**C3, Complement C3 in Homo sapiens (entries 1 to 239 of 956)**

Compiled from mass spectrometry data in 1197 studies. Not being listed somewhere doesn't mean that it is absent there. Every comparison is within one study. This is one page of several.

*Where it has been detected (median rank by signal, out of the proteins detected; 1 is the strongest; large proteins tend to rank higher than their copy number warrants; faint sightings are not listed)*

wound fluid: #2 of 750 (1 study)
uterine fluid: #4 of 2400 (1 study)
kidney tubulointerstitium: #7 of 6800 (1 study)
pleura: #8 of 5500 (1 study)
synovial membrane: #10 of 7000 (1 study)
exhaled breath condensate: #2 of 270 (1 study)
exhaled breath condensate (Homo sapiens with Mycobacterium tuberculosis): #2 of 240 (1 study)
ovarian carcinoma: #10 of 4400 (1 study)
mammary gland: #7 of 950 (1 study)
mitral valve: #10 of 1900 (2 studies, 5 to 15)
lymph node perfusate: #9 of 1500 (1 study)
cerebrospinal fluid (Homo sapiens with Streptococcus pneumoniae): #3 of 160 (1 study)
cord blood plasma: #3 of 150 (1 study)
mural thrombus: #11 of 1700 (1 study)
surgical drain fluid: #11 of 1700 (1 study)
nasal secretions: #10 of 1400 (1 study)
intervertebral disc (Homo sapiens with Mycobacterium tuberculosis): #10 of 1400 (1 study)
carotid atherosclerotic plaque: #16 of 3000 (2 studies, 12 to 20)
cerebrospinal fluid: #8 of 720 (33 studies, middle half 5 to 20)
sonicate fluid: #14 of 1900 (2 studies, 8 to 19)
breast: #15 of 2300 (6 studies, 12 to 220)
drain fluid: #13 of 1500 (1 study)
decidua: #15 of 1900 (1 study)
vitreous humor: #9 of 600 (4 studies, 6 to 44)
sputum: #12 of 960 (5 studies, 4 to 62)
aortic valve: #24 of 3800 (1 study)
kidney perfusate: #7 of 310 (1 study)
metastatic tumor: #18 of 2100 (1 study)
bile: #18 of 2000 (2 studies, 10 to 26)
right atrium: #29 of 5200 (2 studies, 23 to 35)
amniotic fluid cells: #17 of 1800 (3 studies, 16 to 1900)
pancreatic stroma: #19 of 2000 (1 study)
left atrial appendage: #20 of 2200 (1 study)
paraganglioma: #28 of 3500 (1 study)
blood: #15 of 950 (3 studies, 5 to 230)
bronchoalveolar lavage fluid: #21 of 1800 (5 studies, 7 to 28)
pancreatic tumor: #43 of 7600 (3 studies, 37 to 58)
tumor: #40 of 6200 (1 study)
synovial fluid: #9 of 310 (3 studies, 7 to 10)
follicular fluid: #13 of 590 (2 studies, 6 to 20)
glomerulus: #21 of 1400 (5 studies, 4 to 57)
visceral adipose tissue: #27 of 2300 (3 studies, 27 to 48)
ovarian tumor: #51 of 7300 (3 studies, 13 to 86)
left atrium: #44 of 5300 (1 study)
gingival crevicular fluid: #18 of 880 (1 study)
aqueous humor: #16 of 700 (7 studies, 7 to 41)
peritoneum: #11 of 320 (1 study)
pancreatic tumor stroma: #27 of 1900 (1 study)
pancreatic neuroendocrine neoplasm: #52 of 7000 (1 study)
metastatic pancreatic ductal adenocarcinoma tumor: #52 of 7000 (1 study)
sural nerve: #19 of 920 (1 study)
gingival crevicular fluid (Homo sapiens with microbial community): #31 of 2500 (1 study)
blood serum: #12 of 310 (37 studies, middle half 7 to 15)
nasal mucosa: #34 of 2400 (2 studies, 16 to 52)
tear fluid and conjunctival cells: #24 of 1100 (1 study)
colon submucosa/wall: #42 of 3000 (1 study)
meninges: #40 of 2800 (2 studies, 19 to 62)
ocular surface: #31 of 1600 (1 study)
craniopharyngioma: #47 of 3600 (1 study)
blood plasma: #14 of 310 (80 studies, middle half 8 to 18)
liver metastasis: #68 of 7000 (1 study)
colon mucosa: #51 of 3700 (4 studies, 28 to 61)
lung: #47 of 3100 (11 studies, middle half 28 to 140)
bronchoalveolar lavage fluid (Homo sapiens with Severe acute respiratory syndrome coronavirus 2): #23 of 720 (1 study)
platelet-rich fibrin: #12 of 180 (1 study)
pancreatic cancer cell lines: #53 of 3500 (1 study)
kidney stone: #18 of 400 (1 study)
femoral artery: #56 of 3600 (1 study)
blood plasma (Homo sapiens with Severe acute respiratory syndrome coronavirus 2): #16 of 290 (1 study)
coronary artery: #28 of 880 (1 study)
skin: #40 of 1800 (15 studies, middle half 30 to 130)
uterosacral ligament: #29 of 870 (1 study)
skull: #65 of 4200 (2 studies, 38 to 92)
olfactory mucosa: #59 of 3300 (1 study)
cervix: #22 of 460 (1 study)
glioblastoma tumor: #58 of 3100 (1 study)
outer annulus fibrosus: #41 of 1500 (1 study)
honeycomb cyst airway: #63 of 3500 (1 study)
thrombus: #45 of 1800 (2 studies, 32 to 58)
carotid artery: #38 of 1200 (2 studies, 4 to 71)
infrarenal aorta: #52 of 2300 (1 study)
skull bone marrow: #73 of 4300 (1 study)
lung tumor: #77 of 4700 (5 studies, 12 to 240)
upper respiratory tract swabs (Homo sapiens with Severe acute respiratory syndrome coronavirus 2): #39 of 1200 (1 study)
urinary bladder: #64 of 3100 (2 studies, 14 to 110)
NP/inner annulus fibrosus: #37 of 990 (1 study)
embryo: #42 of 1200 (1 study)
dental pulp: #36 of 870 (1 study)
inner annulus fibrosus: #38 of 970 (1 study)
liver perfusate: #16 of 170 (1 study)
epithelium overlying fibroblastic foci: #62 of 2500 (1 study)
urothelial tumoroids: #77 of 3800 (1 study)
jaw bone: #17 of 190 (1 study)
cerebral thrombus: #29 of 530 (1 study)
dental calculus (microbial community with Homo sapiens): #12 of 86 (6 studies, 5 to 27)
tear fluid: #60 of 2100 (8 studies, middle half 54 to 62)
colorectal tumor: #84 of 4000 (5 studies, 55 to 280)
kidney cortex: #90 of 4600 (2 studies, 45 to 140)
nucleus pulposus: #39 of 830 (1 study)
medulloblastoma: #120 of 7700 (2 studies, 81 to 160)
urothelial tumor cells: #84 of 3700 (1 study)
intervertebral disc: #38 of 750 (2 studies, 11 to 65)
fibroblastic foci: #62 of 2000 (2 studies, 36 to 89)
adrenal medulla: #69 of 2400 (1 study)
exocrine pancreas parenchyma: #70 of 2500 (1 study)
breast lobules: #43 of 900 (1 study)
thoracic aorta: #120 of 6800 (1 study)
chorionic villi: #50 of 1100 (2 studies, 46 to 53)
breast milk: #32 of 460 (1 study)
tubulointerstitium: #54 of 1300 (1 study)
lymph node: #68 of 2000 (1 study)
seroma fluid: #22 of 210 (1 study)
adrenal gland: #120 of 6300 (3 studies, 98 to 220)
Hep3B2.1-7 cells: #130 of 6600 (1 study)
oral squamous cell carcinoma tissue: #65 of 1700 (1 study)
abdominal aorta: #39 of 600 (1 study)
pancreatic tumor epithelium: #90 of 3200 (1 study)
colon: #110 of 4300 (9 studies, middle half 59 to 210)
dermis: #78 of 2300 (3 studies, 33 to 800)
breast tumor: #93 of 3100 (8 studies, middle half 52 to 270)
cartilage: #42 of 620 (1 study)
lymph: #27 of 250 (1 study)
thyroid gland: #110 of 4000 (3 studies, 29 to 410)
trigeminal ganglion: #85 of 2300 (1 study)
medulloblastoma tumor: #160 of 8300 (1 study)
vertebra bone marrow: #140 of 5400 (1 study)
tumor interstitial fluid: #68 of 1400 (2 studies, 13 to 120)
spleen: #110 of 3200 (1 study)
saliva: #46 of 530 (14 studies, middle half 30 to 85)
peripheral nerve: #43 of 450 (1 study)
dental calculus: #13 of 40 (3 studies, 9 to 17)
pelvis: #150 of 5400 (1 study)
subcutaneous adipose tissue: #120 of 3100 (4 studies, 26 to 260)
glomeruli: #52 of 610 (4 studies, 26 to 58)
nasal epithelium ALI culture: #140 of 4300 (1 study)
thyroid: #94 of 1900 (3 studies, 53 to 160)
articular cartilage superficial zone: #24 of 120 (1 study)
saliva (microbial community with Homo sapiens): #78 of 1200 (2 studies, 54 to 100)
Burkitt lymphoma tumor: #160 of 4900 (1 study)
ileum: #130 of 3500 (1 study)
vertebra: #170 of 5700 (1 study)
stem cell-derived cardiomyocyte aggregates: #150 of 4000 (1 study)
mature scar: #88 of 1400 (1 study)
maternal-fetal contact region: #83 of 1200 (1 study)
kidney: #130 of 2700 (10 studies, middle half 67 to 300)
WI-38 cells: #120 of 2500 (1 study)
dermal interstitial fluid: #88 of 1300 (1 study)
muscle-tendon tissue: #140 of 3000 (1 study)
vertebral bone marrow: #69 of 760 (1 study)
prostate: #130 of 2500 (5 studies, 22 to 980)
placenta barrier model: #210 of 7000 (1 study)
tonsil: #150 of 3600 (2 studies, 84 to 220)
meningioma: #84 of 1100 (3 studies, 29 to 170)
premotor cortex: #160 of 3700 (1 study)
anus: #130 of 2600 (1 study)
seminal vesicle: #110 of 1800 (1 study)
esophagus: #160 of 3400 (5 studies, 38 to 300)
liver: #180 of 4700 (21 studies, middle half 99 to 350)
gastric tumor stroma: #110 of 1500 (1 study)
oral squamous cell carcinoma: #190 of 4600 (1 study)
gingival fibroblasts (Homo sapiens with Human alphaherpesvirus 1): #200 of 5200 (1 study)
head and neck squamous cell carcinoma tumor: #280 of 9200 (1 study)
nasal epithelium ALI culture (Homo sapiens with Severe acute respiratory syndrome coronavirus 2): #190 of 4300 (1 study)
arterial media: #76 of 670 (1 study)
bile duct: #150 of 2800 (2 studies, 130 to 180)
intermediate monocytes: #190 of 4100 (1 study)
epiretinal membrane: #100 of 1200 (1 study)
alveoli: #120 of 1400 (1 study)
pelvis bone marrow: #230 of 5500 (1 study)
right atrial appendage: #200 of 3900 (1 study)
vestibular schwannoma: #75 of 530 (1 study)
glioblastoma cells: #180 of 3200 (5 studies, 69 to 1700)
stratum corneum: #190 of 3500 (1 study)
left ventricle: #240 of 5000 (5 studies, 110 to 410)
transplanted colon organoids: #230 of 4700 (1 study)
CA1 region of hippocampus: #250 of 5300 (1 study)
placenta: #140 of 1600 (3 studies, 140 to 190)
lung alveoli: #140 of 1700 (1 study)
liver spheroids: #220 of 3700 (2 studies, 110 to 320)
melanoma: #310 of 7300 (3 studies, 35 to 2900)
ovary: #220 of 3600 (2 studies, 61 to 370)
gingiva: #140 of 1400 (1 study)
appendix: #170 of 2000 (1 study)
heart left ventricle: #210 of 3100 (5 studies, 78 to 320)
temporal artery: #240 of 4200 (1 study)
brain: #230 of 3800 (5 studies, 12 to 1600)
skeletal muscle interstitial fluid: #74 of 380 (1 study)
anterior lens capsule: #280 of 5500 (1 study)
colon organoids: #330 of 7500 (1 study)
hepatocytes: #230 of 3500 (7 studies, 76 to 640)
macrophages: #240 of 3900 (1 study)
HBLAK cells: #200 of 2400 (1 study)
myocardium: #220 of 2800 (1 study)
blood platelets: #210 of 2600 (4 studies, 96 to 880)
lung adenocarcinoma: #290 of 4800 (2 studies, 200 to 380)
pancreas: #220 of 2600 (7 studies, 150 to 1400)
articular cartilage deep zone: #43 of 99 (1 study)
articular cartilage: #110 of 630 (3 studies, 46 to 170)
occipital artery: #290 of 4200 (1 study)
prefrontal cortex: #320 of 5100 (2 studies, 240 to 410)
cartilage chondrocytes: #250 of 3100 (1 study)
kidney tubules: #320 of 5000 (1 study)
infected red blood cells (Plasmodium falciparum with Homo sapiens): #200 of 1900 (1 study)
inner limiting membrane: #120 of 670 (1 study)
pericytes: #390 of 6500 (1 study)
right ventricle myocardium: #250 of 2600 (1 study)
3D bone model: #290 of 3300 (1 study)
induced regulatory T cells: #300 of 3500 (1 study)
NCI-H660 cells: #490 of 9500 (1 study)
small airway: #260 of 2600 (1 study)
gastric tumor tissue immune cells: #210 of 1600 (1 study)
Hs 578T cells: #380 of 5500 (1 study)
platelets: #300 of 3100 (5 studies, 93 to 550)
high-grade glioma: #310 of 3500 (2 studies, 120 to 500)
pericytes (Homo sapiens with Human immunodeficiency virus 1 with Severe acute respiratory syndrome coronavirus 2): #430 of 6500 (1 study)
feces: #130 of 610 (1 study)
urine: #150 of 730 (15 studies, middle half 76 to 260)
iPSC-derived retinal pigment epithelium: #470 of 7600 (1 study)
umbilical artery: #120 of 500 (1 study)
teratoma: #320 of 3400 (1 study)
iris: #290 of 2800 (1 study)
dorsal subventricular zone: #150 of 770 (1 study)
hepatocyte spheroids: #310 of 3200 (3 studies, 56 to 440)
articular cartilage middle zone: #58 of 110 (1 study)
vertebral bone: #110 of 360 (1 study)
perirhinal cortex: #400 of 4900 (1 study)
HepAD38 cells: #380 of 4400 (1 study)
pericytes (Homo sapiens with Severe acute respiratory syndrome coronavirus 2): #460 of 6500 (1 study)
distal colon: #230 of 1600 (1 study)
SNU-423 cells: #470 of 6600 (1 study)
proximal colon: #230 of 1600 (1 study)
dorsolateral prefrontal cortex: #310 of 2800 (1 study)
endometrium: #380 of 4000 (1 study)
liver microtissues: #220 of 1300 (1 study)
amnion: #280 of 2100 (1 study)
memory T cells: #460 of 5500 (1 study)
interventricular septum: #470 of 5400 (1 study)
skeletal muscle: #300 of 2100 (16 studies, middle half 220 to 420)
intracranial artery: #140 of 420 (1 study)